Title: Saccharomyces cerevisiae MEF1 (Elongation factor G, mitochondrial)

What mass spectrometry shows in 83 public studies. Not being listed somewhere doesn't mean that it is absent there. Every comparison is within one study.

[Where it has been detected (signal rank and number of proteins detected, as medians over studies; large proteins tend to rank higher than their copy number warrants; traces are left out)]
meiotic cells [rank 760 of 2600 (1 study)]
cultured cells [rank 970 of 3300 (67 studies, middle half 710 to 1300)]
colonies [rank 1100 of 2500 (1 study)]

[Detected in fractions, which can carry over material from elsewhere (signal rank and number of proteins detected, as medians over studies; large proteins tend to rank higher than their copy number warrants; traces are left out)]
cultured cells, mitochondria [rank 170 of 2600 (7 studies, 60 to 350)]
cultured cells, 3,000 g pellet [rank 490 of 3900 (1 study)]
cultured cells, 1,000 g pellet [rank 670 of 3900 (1 study)]
cultured cells, vacuoles [rank 500 of 2100 (1 study)]
cultured cells, insoluble fraction [rank 720 of 3200 (1 study)]
cultured cells, carbonate-washed membranes [rank 700 of 2900 (1 study)]
cultured cells, nucleus [rank 860 of 3400 (1 study)]
cultured cells, chromatin [rank 1200 of 4000 (1 study)]

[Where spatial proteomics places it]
mitochondrion [yeast cells]

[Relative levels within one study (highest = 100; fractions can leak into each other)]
fractions of cultured cells: 3,000 g pellet 100, 1,000 g pellet 61, 6,000 g pellet 23, cytosol 1

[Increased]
nitrogen limitation (C/N 30) vs carbon limitation — Saccharomyces cerevisiae chemostat cultures at dilution rate 0.2 per hour — 1.6-fold (n=2)
nitrogen limitation (C/N 50) vs carbon limitation — Saccharomyces cerevisiae chemostat cultures at dilution rate 0.2 per hour — 1.8-fold (n=2)
Zeocin vs untreated, in wild-type cells — chromatin fraction of alpha-factor G1-arrested Saccharomyces cerevisiae cells — 1.3-fold (n=3)
Hsf1 depletion with Msn2/Msn4 deletion vs wild type, at 37 °C for 60 min — Saccharomyces cerevisiae cells — 2-fold (n=3)
desiccated and rehydrated soluble fraction vs total lysate — clarified lysate of Saccharomyces cerevisiae BY4742 cells from log-phase culture — 1.7-fold (n=3)
ethanol vs glucose as carbon source, wild type — Saccharomyces cerevisiae cells — 2.7-fold (n=4)

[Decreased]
2 h recovery vs YPE growth, wild type — Saccharomyces cerevisiae cells — 1.5-fold (n=3)
10 h vs 0 h in sporulation medium — diploid SK1 budding yeast cells — 1.7-fold (n=3)
prior heat shock vs no heat shock, 1 h glucose starvation — haploid Saccharomyces cerevisiae cells grown in SCD medium — 1.6-fold (n=4)

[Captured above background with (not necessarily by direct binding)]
HA-PUB1 mutant N pull-down vs background control pull-down — anti-HA pull-downs from Saccharomyces cerevisiae cell lysates — 3.8-fold (n=5)
intermembrane space APEX vs no APEX, wild type — streptavidin pull-downs of biotinylated proteins from isolated mitochondria of Saccharomyces cerevisiae — 3.7-fold (n=4)